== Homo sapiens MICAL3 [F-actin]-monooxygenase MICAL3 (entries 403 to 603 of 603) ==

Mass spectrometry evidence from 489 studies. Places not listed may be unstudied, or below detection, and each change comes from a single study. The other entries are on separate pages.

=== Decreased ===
* riboflavin-deficient vs 1 µM riboflavin medium, 96 h — human A375 melanoma cells — 2.8-fold (n=5)
* riboflavin-deficient vs 1 µM riboflavin medium, 144 h — human A375 melanoma cells — 5.6-fold (n=5)
* doxycycline-induced EWSR1-FLI1 knockdown vs untreated — human A673 Ewing sarcoma cells with doxycycline-inducible EWSR1-FLI1 shRNA — 2.3-fold (n=3)
* term vs second trimester gestation — extracellular vesicles isolated from human amniotic fluid — quantified only in Second trimester (n=6)
* EBV infection (2 days) vs uninfected — primary B cells isolated from human peripheral blood and cultured — 1.6-fold (n=3)
* EBV infection (4 days) vs uninfected — primary B cells isolated from human peripheral blood and cultured — 3.6-fold (n=3)
* EBV infection (7 days) vs uninfected — primary B cells isolated from human peripheral blood and cultured — 5.3-fold (n=3)
* EBV infection (14 days) vs uninfected — primary B cells isolated from human peripheral blood and cultured — 8.6-fold (n=3)
* EBV infection (28 days) vs uninfected — primary B cells isolated from human peripheral blood and cultured — 12-fold (n=3)
* c9+FTLD-TDP vs healthy control — brain tissue from human donors — 1.6-fold (n=10)
* doxycycline-induced EWSR1-ERG knockdown vs untreated — human CHLA-25 Ewing sarcoma cells with doxycycline-inducible EWSR1-ERG shRNA — 1.5-fold (n=3)
* invasive carcinoma vs FOXJ1-negative epithelium — laser-microdissected epithelial cells from human fallopian tube lesions and high-grade serous carcinoma — 1.5-fold (n=6)
* E326K GCase overexpression vs empty vector — human Flp-In T-REx HEK293 cells inducibly expressing V5-FLAG-tagged GCase or empty vector — 1.5-fold (n=2)
* L444P GCase overexpression vs empty vector — human Flp-In T-REx HEK293 cells inducibly expressing V5-FLAG-tagged GCase or empty vector — 1.6-fold (n=2)
* cysteine-free medium vs complete medium (24 h) — human HEK293T cells — 1.6-fold (n=4)
* DMAG-17 (3 days) vs untreated — proliferative early-passage human IMR90 lung fibroblasts — 1.5-fold (n=3)
* iPSC 201B7 vs parental dermal fibroblasts — human induced pluripotent stem cells 201B7 vs human dermal fibroblasts HDF1388 in culture — 3.4-fold (n=3)
* differentiation day 1 (24 h) vs proliferating myoblasts (day -1) — immortalized human KM155C25 skeletal muscle satellite cells — 1.3-fold (n=3)
* differentiation day 2 (48 h) vs proliferating myoblasts (day -1) — immortalized human KM155C25 skeletal muscle satellite cells — 1.4-fold (n=3)
* differentiation day 3 (72 h) vs proliferating myoblasts (day -1) — immortalized human KM155C25 skeletal muscle satellite cells — 1.4-fold (n=3)
* differentiation day 4 (96 h) vs proliferating myoblasts (day -1) — immortalized human KM155C25 skeletal muscle satellite cells — 1.3-fold (n=3)
* hepatocellular carcinoma vs intrahepatic cholangiocarcinoma on normal liver — fresh-frozen tumour tissue from patients with liver or bile duct cancers — 3.6-fold (n=6)
* radioresistant vs parental (radiosensitive) — human MDA-MB-231 triple-negative breast cancer cells — 2.2-fold (n=3)
* 100 nM crenolanib vs DMSO control — extracellular vesicles secreted by human MOLM-14 acute myeloid leukemia cells — 2-fold (n=3)
* 10 nM crenolanib plus 50 nM HPI-1 vs DMSO control — extracellular vesicles secreted by human MOLM-14 acute myeloid leukemia cells — 1.8-fold (n=3)
* doxycycline-induced EWSR1-FLI1 knockdown vs untreated — human POE Ewing sarcoma cells with doxycycline-inducible EWSR1-FLI1 shRNA — 2.1-fold (n=3)
* day 3 vs day 0 of neuronal induction, 2D culture — human ReNcell neural stem cells differentiated into neurons — 1.3-fold (n=2)
* H2O2 (60 min) vs untreated — chromatin fraction of human U2OS cells — 1.6-fold (n=4)

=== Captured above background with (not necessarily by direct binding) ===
* wild-type KRAS PhastID pull-down vs no-bait control — PhastID proximity-labeling streptavidin pull-downs from human A549 cells — quantified only in KRAS WT bait (n=3)
* KRAS G12C PhastID pull-down vs no-bait control — PhastID proximity-labeling streptavidin pull-downs from human A549 cells — quantified only in KRAS G12C bait (n=3)
* PLK1-3HA pull-down vs control pull-down — anti-HA pull-downs from human cultured cells arrested in mitosis with nocodazole and treated with BI-2536 — 11-fold (n=6)
* anti-IGF2BP3 pull-down vs control IgG, DMSO vehicle — anti-IGF2BP3 or control IgG immunoprecipitates from human HCT116 cells — 31-fold (n=3)
* anti-IGF2BP3 pull-down with RNase wash vs control IgG, DMSO vehicle — anti-IGF2BP3 or control IgG immunoprecipitates from human HCT116 cells — 53-fold (n=3)
* EPHB6-BirA*-FLAG pull-down vs YFP-BirA*-FLAG control — streptavidin pull-downs from human Flp-In T-REx HEK293 cells expressing BirA* fusion proteins, treated with tetracycline and biotin — 12-fold (n=3)
* BirA*-CoREST1 pull-down vs BirA*-NLS — streptavidin pull-downs from human HEK293T cells transiently expressing BirA* fusion proteins — 4.7-fold (n=3)
* miniTurbo-CSNK1G1 (30 min biotin) vs miniTurbo-V5 alone (60 min biotin) — streptavidin pull-downs from human HEK293T cells — quantified only in CK1γ1 bait (n=3)
* miniTurbo-CSNK1G3 (30 min biotin) vs miniTurbo-V5 alone (60 min biotin) — streptavidin pull-downs from human HEK293T cells — quantified only in CK1γ3 bait (n=3)
* PSMA4-BirA* pull-down vs BirA* alone — streptavidin pull-downs from human HEK293T (Flp-In T-REx 293) cells with tetracycline-induced expression of the biotin ligase BirA*, grown with biotin — 2.7-fold (n=4)
* EPHA2-BirA*-FLAG BioID vs YFP-BirA*-FLAG control — streptavidin pull-downs from human HEK293 T-REx cells expressing BirA*-FLAG fusions, induced with tetracycline and treated with biotin — 9.8-fold (n=3)
* anti-AAK1 IP from wild-type vs AAK1 knockout cells — anti-AAK1 immunoprecipitates from human hTERT RPE1 cells — 5-fold (n=4)
* STAT2-TurboID vs TurboID-GFP, both with IFN-α2 for 20 min — streptavidin pull-downs of biotinylated proteins from human MRC-5/hTERT lung fibroblasts expressing TurboID fusions — 15-fold (n=3)

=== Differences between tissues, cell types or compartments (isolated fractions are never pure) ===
* density fraction 8 vs fraction 1 — extracellular vesicles isolated by density gradient from postmortem brain tissue of individuals with Alzheimer's disease — 3.2-fold lower (n=5)
* nucleus vs cytosol, resting cells — Homo sapiens CD4+ T cells — 1.8-fold lower (n=3)
* membrane/organelle fraction vs cytosol, resting cells — Homo sapiens CD4+ T cells — 1.5-fold lower (n=3)
* cultured fibroblasts vs cultured keratinocytes — Homo sapiens — 2.1-fold higher (n=5)
* fibroblasts vs iPSCs — Homo sapiens — 2.8-fold higher (n=3)
* foreskin fibroblasts vs H9 embryonic stem cells — Homo sapiens — 1.4-fold higher (n=3)
* foreskin fibroblasts vs HS980 embryonic stem cells — Homo sapiens — 1.7-fold higher (n=3)
* HepG2 cells vs PH5CH hepatocytes — Homo sapiens — 2.7-fold lower (n=3)
* 30,000 g pellet vs 10,000 g pellet — extracellular vesicles from conditioned medium of human Jurkat cells — 2.9-fold lower (n=3)
* 100,000 g pellet vs 10,000 g pellet — extracellular vesicles from conditioned medium of human Jurkat cells — 14-fold lower (n=3)
* KURAMOCHI vs CAOV3 cells — Homo sapiens — 4.8-fold lower (n=6)
* RKO cells vs iPSCs — Homo sapiens — 2-fold higher (n=3)
* type II vs type I fibers, before training — Homo sapiens skeletal muscle — quantified only in Men type II pre (n=12)
* type II vs type I fibers, before training — Homo sapiens skeletal muscle — quantified only in Women type II pre (n=12)

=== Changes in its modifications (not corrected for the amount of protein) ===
* S1152 phosphorylation (Q7RTP6): SCF (30 min) vs untreated — human skin-derived mast cells cultured from skin — 2-fold higher (n=3)
* S1152 phosphorylation (Q7RTP6): SCF (30 min) vs untreated — human skin-derived mast cells cultured from foreskin tissue — 2-fold higher (n=3)
* S1152 and/or S1156 phosphorylation (Q7RTP6): insulin (10 nM, 15 min) vs unstimulated — human SH-SY5Y neuroblastoma cells, serum-starved for 4 h — 1.7-fold lower (n=5)
* S1152 and/or S1156 phosphorylation (Q7RTP6): IGF-1 (10 nM, 15 min) vs unstimulated — human SH-SY5Y neuroblastoma cells, serum-starved for 4 h — 1.6-fold lower (n=6)
* S1156 phosphorylation (Q7RTP6): 10% serum (10 min) vs untreated — human cardiac myocytes (HCM) in culture — 2.1-fold higher (n=4)
* S1156 phosphorylation (Q7RTP6): VEGFA (15 min) vs untreated — human coronary artery endothelial cells in culture — 2-fold higher (n=4)
* S1156 phosphorylation (Q7RTP6): 10% serum (10 min) vs untreated — human HaCaT cells — 1.6-fold higher (n=4)
* S1156 phosphorylation (Q7RTP6): 10% serum (10 min) vs untreated — human ML-1 cells — 1.9-fold higher (n=4)
* S1156 phosphorylation (Q7RTP6): cisplatin for 24 h vs untreated, V5-CT45 cells — human OVCAR5 ovarian cancer cells — 4.5-fold higher (n=4)
* S1156 phosphorylation (Q7RTP6): copanlisib plus subasumstat (24 h) vs vehicle control (24 h) — human pancreatic ductal adenocarcinoma cells — 1.6-fold lower (n=3)
* S1156 phosphorylation (Q7RTP6): SCF (30 min) vs untreated — human skin-derived mast cells cultured from skin — 2.6-fold higher (n=3)
* S1156 phosphorylation (Q7RTP6): SCF (30 min) vs untreated — human skin-derived mast cells cultured from foreskin tissue — 2.6-fold higher (n=3)
* S1173 phosphorylation (Q7RTP6): 10% serum (10 min) vs untreated — human BT-474 cells — 41-fold higher (n=4)
* S1192 phosphorylation (Q7RTP6): vvDD-IL2 vaccinia virus infection vs mock — human PANC-1 pancreatic carcinoma cells — 1.4-fold lower (n=4)
* S1221 phosphorylation (Q7RTP6): 30 min anti-IgM stimulation vs unstimulated, both with DMSO solvent — human BL-2 Burkitt lymphoma cells — 1.4-fold higher (n=2)
* S1221 phosphorylation (Q7RTP6): MRTX1257 (24 h) vs DMSO — human NCI-H358 lung cancer cells — 1.5-fold lower (n=4)
* S1221 phosphorylation (Q7RTP6): MRTX1257 (24 h) vs DMSO — human MIA PaCa-2 pancreatic cancer cells — 1.6-fold lower (n=4)
* S1221 phosphorylation (Q7RTP6): cisplatin for 24 h vs untreated, V5 control cells — human OVCAR5 ovarian cancer cells — 1.7-fold lower (n=4)
* S1221 phosphorylation (Q7RTP6): copanlisib plus subasumstat (24 h) vs vehicle control (24 h) — human pancreatic ductal adenocarcinoma cells — 1.9-fold lower (n=3)
* S1221 phosphorylation (Q7RTP6): USP7 inhibitor (2 h) vs untreated — human retinal pigment epithelial cells — 1.6-fold higher (n=3)
* S1221 phosphorylation (Q7RTP6): USP7 inhibitor (4 h) vs untreated — human retinal pigment epithelial cells — 1.7-fold higher (n=2)
* S1221 phosphorylation (Q7RTP6): okadaic acid vs untreated — human retinal pigment epithelial cells — 1.3-fold higher (n=3)
* S1221 phosphorylation (Q7RTP6): DYRK1A(WT)-SFB overexpression vs parental — human RPE-1 retinal pigment epithelial cells — 1.3-fold lower (n=4)
* S1221 phosphorylation (Q7RTP6): SCF (30 min) vs untreated — human skin-derived mast cells cultured from skin — 2.7-fold higher (n=3)
* S1221 phosphorylation (Q7RTP6): SCF (30 min) vs untreated — human skin-derived mast cells cultured from foreskin tissue — 2.7-fold higher (n=3)
* S1310 phosphorylation (Q7RTP6): 30 min anti-IgM stimulation vs unstimulated, both with DMSO solvent — human BL-2 Burkitt lymphoma cells — 1.4-fold higher (n=2)
* S1310 phosphorylation (Q7RTP6): CRP-XL (10 µg/ml, 5 min) vs resting — washed blood platelets from healthy adult volunteers — 1.8-fold higher (n=5)
* S1310 phosphorylation (Q7RTP6): 10% serum (10 min) vs untreated — human BT-474 cells — 1.5-fold higher (n=4)
* S1310 phosphorylation (Q7RTP6): 10% serum (10 min) vs untreated — human cardiac myocytes (HCM) in culture — 1.6-fold higher (n=4)
* S1310 phosphorylation (Q7RTP6): 10% serum (10 min) vs untreated — human DLD-1 cells — 1.9-fold higher (n=4)
* S1310 phosphorylation (Q7RTP6): Salmonella infection (30 min) vs uninfected — human HCT116 cells — 2.7-fold higher (n=3)
* S1310 phosphorylation (Q7RTP6): Salmonella infection (2 h) vs uninfected — human HCT116 cells — 2.4-fold higher (n=3)
* S1310 phosphorylation (Q7RTP6): USP7 inhibitor (2 h) vs untreated — human retinal pigment epithelial cells — 1.3-fold higher (n=3)
* S1310 phosphorylation (Q7RTP6): USP7 inhibitor (4 h) vs untreated — human retinal pigment epithelial cells — 1.4-fold higher (n=2)
* S1310 phosphorylation (Q7RTP6): okadaic acid vs untreated — human retinal pigment epithelial cells — 1.4-fold higher (n=3)
* S1310 phosphorylation (Q7RTP6): DYRK1B-SFB overexpression (doxycycline, 36 h) vs DYRK1B control line — human RPE1 epithelial cells — 1.6-fold higher (n=2)
* S1310 phosphorylation (Q7RTP6): DYRK1A(WT)-SFB overexpression vs parental — human RPE-1 retinal pigment epithelial cells — 1.6-fold higher (n=4)
* S1310 phosphorylation (Q7RTP6): kinase-dead DYRK1A(K188R)-SFB vs wild-type DYRK1A-SFB overexpression — human RPE-1 retinal pigment epithelial cells — 1.5-fold lower (n=4)
* S1310 phosphorylation (Q7RTP6): differentiated adipocytes (solvent) vs preadipocytes — differentiated human SGBS adipocytes at day 12 vs human SGBS preadipocytes — quantified only in preadipocytes (n=4)
* S1310 phosphorylation (Q7RTP6): SCF (8 min) vs untreated — human skin-derived mast cells cultured from skin — 5.3-fold higher (n=3)
* S1310 phosphorylation (Q7RTP6): SCF (30 min) vs untreated — human skin-derived mast cells cultured from skin — 8.6-fold higher (n=3)
* S1310 phosphorylation (Q7RTP6): SCF (8 min) vs untreated — human skin-derived mast cells cultured from foreskin tissue — 5.3-fold higher (n=3)
* S1310 phosphorylation (Q7RTP6): SCF (30 min) vs untreated — human skin-derived mast cells cultured from foreskin tissue — 8.6-fold higher (n=3)
* S1321 phosphorylation (Q7RTP6): copanlisib (24 h) vs vehicle control (24 h) — human pancreatic ductal adenocarcinoma cells — 2.8-fold lower (n=3)
* S1321 phosphorylation (Q7RTP6): copanlisib plus subasumstat (24 h) vs vehicle control (24 h) — human pancreatic ductal adenocarcinoma cells — 2.5-fold lower (n=3)
* S1337 phosphorylation (Q7RTP6): CRP-XL (10 µg/ml, 5 min) vs resting — washed blood platelets from healthy adult volunteers — 3.7-fold higher (n=5)
* S1337 phosphorylation (Q7RTP6): cisplatin for 24 h vs untreated, V5-CT45 cells — human OVCAR5 ovarian cancer cells — 2-fold higher (n=4)
* S1337 phosphorylation (Q7RTP6): vvDD-IL2 vaccinia virus infection vs mock — human PANC-1 pancreatic carcinoma cells — 1.4-fold lower (n=4)
* S1337 phosphorylation (Q7RTP6): copanlisib (24 h) vs vehicle control (24 h) — human pancreatic ductal adenocarcinoma cells — 2.1-fold lower (n=3)
* S1337 phosphorylation (Q7RTP6): copanlisib plus subasumstat (24 h) vs vehicle control (24 h) — human pancreatic ductal adenocarcinoma cells — 1.9-fold lower (n=3)
* S1337 phosphorylation (Q7RTP6): LB-100 (4 µM, 12 h) vs untreated — human SW-480 colorectal adenocarcinoma cells — 1.9-fold higher (n=4)
* S1337 phosphorylation (Q7RTP6): 10 µM ALGERNON (72 h) vs untreated — human U251 glioblastoma cells — 3.5-fold higher (n=4)
* S1367 phosphorylation (Q7RTP6): 10 µM ALGERNON (72 h) vs untreated — human U251 glioblastoma cells — 2.4-fold higher (n=4)
* S1371 phosphorylation (Q7RTP6): hypoxia and glucose deprivation vs normoxia and glucose-replete — human 5637 bladder cancer cells — 1.9-fold lower (n=3)
* S1371 phosphorylation (Q7RTP6): 10% serum (10 min) vs untreated — human cardiac myocytes (HCM) in culture — 5.1-fold lower (n=4)
* S1371 phosphorylation (Q7RTP6): MRTX1257 (24 h) vs DMSO — human NCI-H358 lung cancer cells — 1.5-fold lower (n=4)
* S1371 phosphorylation (Q7RTP6): Salmonella infection (30 min) vs uninfected — human HCT116 cells — 2.2-fold higher (n=3)
* S1371 phosphorylation (Q7RTP6): Salmonella infection (2 h) vs uninfected — human HCT116 cells — 2.2-fold higher (n=3)
* S1371 phosphorylation (Q7RTP6): 10% serum (10 min) vs untreated — human ML-1 cells — 1.7-fold lower (n=4)
* S1371 phosphorylation (Q7RTP6): cisplatin for 24 h vs untreated, V5 control cells — human OVCAR5 ovarian cancer cells — 1.5-fold lower (n=4)
* S1371 phosphorylation (Q7RTP6): vvDD-IL2 vaccinia virus infection vs mock — human PANC-1 pancreatic carcinoma cells — 1.9-fold lower (n=4)
* S1371 phosphorylation (Q7RTP6): copanlisib (24 h) vs vehicle control (24 h) — human pancreatic ductal adenocarcinoma cells — 2.5-fold lower (n=3)
* S1371 phosphorylation (Q7RTP6): copanlisib plus subasumstat (24 h) vs vehicle control (24 h) — human pancreatic ductal adenocarcinoma cells — 2.4-fold lower (n=3)
* S1371 phosphorylation (Q7RTP6): 8 days vs 0 min of differentiation — human pluripotent stem cells differentiating into cerebral organoids — 1.4-fold higher (n=4)
* S1371 phosphorylation (Q7RTP6): 10 µM ALGERNON (72 h) vs untreated — human U251 glioblastoma cells — 2.5-fold higher (n=4)
* S1384 phosphorylation (Q7RTP6): vvDD-IL2 vaccinia virus infection vs mock — human PANC-1 pancreatic carcinoma cells — 1.9-fold lower (n=4)
* S1406 phosphorylation (Q7RTP6): 10% serum (10 min) vs untreated — human HaCaT cells — 6.9-fold lower (n=4)
* S1458 phosphorylation (Q7RTP6): 10% serum (10 min) vs untreated — human MIA PaCa-2 cells — 64-fold lower (n=4)
* S1512 phosphorylation (Q7RTP6): CRP-XL (10 µg/ml, 5 min) vs resting — washed blood platelets from healthy adult volunteers — 2.2-fold higher (n=5)
* S1516 phosphorylation (Q7RTP6): CRP-XL (10 µg/ml, 5 min) vs resting — washed blood platelets from healthy adult volunteers — 1.7-fold higher (n=5)
* S1649 phosphorylation (Q7RTP6): hypoxia and glucose deprivation vs normoxia and glucose-replete — human 5637 bladder cancer cells — 1.7-fold higher (n=3)
* S1649 phosphorylation (Q7RTP6): advanced heart failure vs non-failing control — left ventricle myocardium of adult humans — 1.6-fold higher (n=8)
* S1649 phosphorylation (Q7RTP6): activation for 18 h vs unstimulated — human Jurkat T cells — 1.6-fold lower (n=3)
* S1649 phosphorylation (Q7RTP6): vvDD-IL2 vaccinia virus infection vs mock — human PANC-1 pancreatic carcinoma cells — 1.4-fold lower (n=4)
* S1649 phosphorylation (Q7RTP6): okadaic acid vs untreated — human retinal pigment epithelial cells — 1.4-fold lower (n=3)
* S1674 phosphorylation (Q7RTP6): 10% serum (10 min) vs untreated — human HaCaT cells — 17-fold lower (n=4)
* S1677 phosphorylation (Q7RTP6): cisplatin for 24 h vs untreated, V5 control cells — human OVCAR5 ovarian cancer cells — quantified only in V5 untreated (n=4)
* S1701 phosphorylation (Q7RTP6): 10 µM L41 (72 h) vs untreated — human U251 glioblastoma cells — 1.8-fold lower (n=4)
* S1701 phosphorylation (Q7RTP6): 10 µM ALGERNON (72 h) vs untreated — human U251 glioblastoma cells — 1.7-fold higher (n=4)
* S1704 phosphorylation (Q7RTP6): MRTX1257 (24 h) vs DMSO — human NCI-H358 lung cancer cells — 2-fold lower (n=4)
* S1704 phosphorylation (Q7RTP6): MRTX1257 (24 h) vs DMSO — human MIA PaCa-2 pancreatic cancer cells — 2-fold lower (n=4)
* S1704 phosphorylation (Q7RTP6): cisplatin for 24 h vs untreated, V5 control cells — human OVCAR5 ovarian cancer cells — quantified only in V5 untreated (n=4)
* S1704 phosphorylation (Q7RTP6): vvDD-IL2 vaccinia virus infection vs mock — human PANC-1 pancreatic carcinoma cells — 1.5-fold lower (n=4)
* S1704 phosphorylation (Q7RTP6): okadaic acid vs untreated — human retinal pigment epithelial cells — 1.6-fold lower (n=3)
* S1704 phosphorylation (Q7RTP6): DYRK1B-SFB overexpression (doxycycline, 36 h) vs DYRK1B control line — human RPE1 epithelial cells — 2.9-fold lower (n=2)
* S1704 phosphorylation (Q7RTP6): DYRK1A(WT)-SFB overexpression vs parental — human RPE-1 retinal pigment epithelial cells — 2-fold lower (n=4)
* S1704 phosphorylation (Q7RTP6): kinase-dead DYRK1A(K188R)-SFB vs wild-type DYRK1A-SFB overexpression — human RPE-1 retinal pigment epithelial cells — 2.2-fold higher (n=4)
* S1704 phosphorylation (Q7RTP6): 4 days vs 0 min of differentiation — human pluripotent stem cells differentiating into cerebral organoids — 1.4-fold lower (n=4)
* S1704 phosphorylation (Q7RTP6): 8 days vs 0 min of differentiation — human pluripotent stem cells differentiating into cerebral organoids — 1.5-fold lower (n=4)
* S1704 phosphorylation (Q7RTP6): 10 µM ALGERNON (72 h) vs untreated — human U251 glioblastoma cells — 1.7-fold higher (n=4)
* S1745 phosphorylation (Q7RTP6): 30 min anti-IgM stimulation vs unstimulated, both with DMSO solvent — human BL-2 Burkitt lymphoma cells — 1.8-fold lower (n=2)
* S1759 phosphorylation (Q7RTP6): 10% serum (10 min) vs untreated — human DLD-1 cells — 4.1-fold lower (n=4)
* S1759 phosphorylation (Q7RTP6): MRTX1257 (72 h) vs DMSO — human NCI-H358 lung cancer cells — 1.4-fold higher (n=4)
* S1759 phosphorylation (Q7RTP6): 10% serum (10 min) vs untreated — human MIA PaCa-2 cells — 14-fold lower (n=4)
* S1794 phosphorylation (Q7RTP6): CRP-XL (10 µg/ml, 5 min) vs resting — washed blood platelets from healthy adult volunteers — 1.7-fold higher (n=5)
* S1998 phosphorylation (Q7RTP6): 10% serum (10 min) vs untreated — human ML-1 cells — 26-fold lower (n=4)
* S2002 phosphorylation (Q7RTP6): 10% serum (10 min) vs untreated — human ML-1 cells — 3.7-fold lower (n=4)
* S2002 phosphorylation (Q7RTP6): DYRK1A(WT)-SFB overexpression vs parental — human RPE-1 retinal pigment epithelial cells — 1.7-fold lower (n=4)
* S649 phosphorylation (Q7RTP6): HBSS starvation (1 h) vs fed DMEM — human A549 cells — 1.6-fold lower (n=6)
* S649 phosphorylation (Q7RTP6): 30 min anti-IgM stimulation vs unstimulated, both with DMSO solvent — human BL-2 Burkitt lymphoma cells — 2-fold lower (n=2)
* S649 phosphorylation (Q7RTP6): cisplatin for 24 h vs untreated, V5-CT45 cells — human OVCAR5 ovarian cancer cells — 1.5-fold lower (n=4)
* S649 phosphorylation (Q7RTP6): vvDD-IL2 vaccinia virus infection vs mock — human PANC-1 pancreatic carcinoma cells — 2-fold lower (n=4)
* S649 phosphorylation (Q7RTP6): copanlisib (24 h) vs vehicle control (24 h) — human pancreatic ductal adenocarcinoma cells — 2.4-fold lower (n=3)
* S649 phosphorylation (Q7RTP6): copanlisib plus subasumstat (24 h) vs vehicle control (24 h) — human pancreatic ductal adenocarcinoma cells — 2-fold lower (n=3)
* S649 phosphorylation (Q7RTP6): DYRK1B-SFB overexpression (doxycycline, 36 h) vs DYRK1B control line — human RPE1 epithelial cells — 3.3-fold higher (n=2)
* S649 phosphorylation (Q7RTP6): 10 µM ALGERNON (72 h) vs untreated — human U251 glioblastoma cells — 2.3-fold higher (n=4)
* S685 phosphorylation (Q7RTP6): 30 min anti-IgM stimulation vs unstimulated, both with DMSO solvent — human BL-2 Burkitt lymphoma cells — 2.1-fold higher (n=2)
* S685 phosphorylation (Q7RTP6): 10% serum (10 min) vs untreated — human HaCaT cells — 11-fold higher (n=4)
* S685 phosphorylation (Q7RTP6): MRTX1257 (24 h) vs DMSO — human MIA PaCa-2 pancreatic cancer cells — 1.9-fold lower (n=4)
* S685 phosphorylation (Q7RTP6): okadaic acid vs untreated — human retinal pigment epithelial cells — 1.5-fold lower (n=3)
* S685 phosphorylation (Q7RTP6): kinase-dead DYRK1A(K188R)-SFB vs wild-type DYRK1A-SFB overexpression — human RPE-1 retinal pigment epithelial cells — 1.4-fold higher (n=4)
* S685 phosphorylation (Q7RTP6): MRTX1257 (24 h) vs DMSO — human SW837 colorectal cancer cells — 1.5-fold lower (n=4)
* S687 phosphorylation (Q7RTP6): brigatinib (2.5 µM, 24 h) vs untreated — human OVCAR-8 ovarian cancer cells — 1.4-fold lower (n=3)
* S687 phosphorylation (Q7RTP6): kinase-dead DYRK1A(K188R)-SFB vs wild-type DYRK1A-SFB overexpression — human RPE-1 retinal pigment epithelial cells — 1.5-fold lower (n=4)
* S870 phosphorylation (Q7RTP6): 10% serum (10 min) vs untreated — human BT-474 cells — 14-fold lower (n=4)
* S899 phosphorylation (Q7RTP6): Salmonella infection (30 min) vs uninfected — human HCT116 cells — 1.9-fold higher (n=3)
* S899 phosphorylation (Q7RTP6): Salmonella infection for 2 h vs 30 min — human HCT116 cells — 1.5-fold lower (n=3)
* S977 phosphorylation (Q7RTP6): CT45 siRNA vs control siRNA, carboplatin — human 59M ovarian cancer cells — quantified only in siCtrl carboplatin (n=4)
* S977 phosphorylation (Q7RTP6): 30 min anti-IgM stimulation vs unstimulated, both with DMSO solvent — human BL-2 Burkitt lymphoma cells — 1.6-fold lower (n=2)
* S977 phosphorylation (Q7RTP6): vvDD-IL2 vaccinia virus infection vs mock — human PANC-1 pancreatic carcinoma cells — 1.7-fold lower (n=4)
* S977 phosphorylation (Q7RTP6): okadaic acid vs untreated — human retinal pigment epithelial cells — 1.5-fold lower (n=3)
* S977 phosphorylation (Q7RTP6): 2 µM rosiglitazone vs solvent control — differentiated human SGBS adipocytes at day 12 — quantified only in solvent (n=4)
* S977 phosphorylation (Q7RTP6): SCF (8 min) vs untreated — human skin-derived mast cells cultured from skin — 3.4-fold lower (n=3)
* S977 phosphorylation (Q7RTP6): SCF (30 min) vs untreated — human skin-derived mast cells cultured from skin — 5.2-fold lower (n=3)
* S977 phosphorylation (Q7RTP6): SCF (8 min) vs untreated — human skin-derived mast cells cultured from foreskin tissue — 3.4-fold lower (n=3)
* S977 phosphorylation (Q7RTP6): SCF (30 min) vs untreated — human skin-derived mast cells cultured from foreskin tissue — 5.2-fold lower (n=3)
* S977 phosphorylation (Q7RTP6): 4 days vs 0 min of differentiation — human pluripotent stem cells differentiating into cerebral organoids — 1.4-fold higher (n=4)
* S977 phosphorylation (Q7RTP6): 8 days vs 0 min of differentiation — human pluripotent stem cells differentiating into cerebral organoids — 1.7-fold higher (n=4)
* S984 phosphorylation (Q7RTP6): HBSS starvation (1 h) vs fed DMEM — human A549 cells — 1.8-fold lower (n=6)
* S984 phosphorylation (Q7RTP6): 30 min anti-IgM stimulation vs unstimulated, both with DMSO solvent — human BL-2 Burkitt lymphoma cells — 1.8-fold lower (n=2)
* S984 phosphorylation (Q7RTP6): brigatinib (2.5 µM, 1 h) vs untreated — human OVCAR-8 ovarian cancer cells — 2.4-fold lower (n=3)
* S984 phosphorylation (Q7RTP6): brigatinib (2.5 µM, 24 h) vs untreated — human OVCAR-8 ovarian cancer cells — 2.3-fold lower (n=3)
* T1291 phosphorylation (Q7RTP6): MRTX1257 (24 h) vs DMSO — human MIA PaCa-2 pancreatic cancer cells — 1.6-fold lower (n=4)
* T1291 phosphorylation (Q7RTP6): vvDD-IL2 vaccinia virus infection vs mock — human PANC-1 pancreatic carcinoma cells — 1.7-fold lower (n=4)
* T1341 phosphorylation (Q7RTP6): 10 µM ALGERNON (72 h) vs untreated — human U251 glioblastoma cells — 3.1-fold higher (n=4)
* T1454 phosphorylation (Q7RTP6): CRP-XL (10 µg/ml, 5 min) vs resting — washed blood platelets from healthy adult volunteers — 1.3-fold higher (n=5)
* T1574 phosphorylation (Q7RTP6): 10% serum (10 min) vs untreated — human HaCaT cells — 3.6-fold higher (n=4)
* T684 phosphorylation (Q7RTP6): 30 min anti-IgM stimulation vs unstimulated, both with DMSO solvent — human BL-2 Burkitt lymphoma cells — 1.7-fold higher (n=2)
* T684 phosphorylation (Q7RTP6): MRTX1257 (24 h) vs DMSO — human MIA PaCa-2 pancreatic cancer cells — 1.4-fold lower (n=4)
* T684 and/or S687 phosphorylation (Q7RTP6): USP7 inhibitor (2 h) vs untreated — human retinal pigment epithelial cells — 1.3-fold higher (n=3)
* T684 and/or S687 phosphorylation (Q7RTP6): USP7 inhibitor (4 h) vs untreated — human retinal pigment epithelial cells — 1.5-fold higher (n=2)
* T684 and/or S687 phosphorylation (Q7RTP6): okadaic acid vs untreated — human retinal pigment epithelial cells — 1.5-fold higher (n=3)
* T797 phosphorylation (Q7RTP6): 10% serum (10 min) vs untreated — human cardiac myocytes (HCM) in culture — 6.5-fold higher (n=4)
* T867 phosphorylation (Q7RTP6): HBSS starvation (1 h) vs fed DMEM — human A549 cells — 3.1-fold lower (n=6)
* T867 phosphorylation (Q7RTP6): 30 min anti-IgM stimulation vs unstimulated, both with DMSO solvent — human BL-2 Burkitt lymphoma cells — 2.5-fold lower (n=2)
* T887 phosphorylation (Q7RTP6): vvDD-IL2 vaccinia virus infection vs mock — human PANC-1 pancreatic carcinoma cells — 1.4-fold lower (n=4)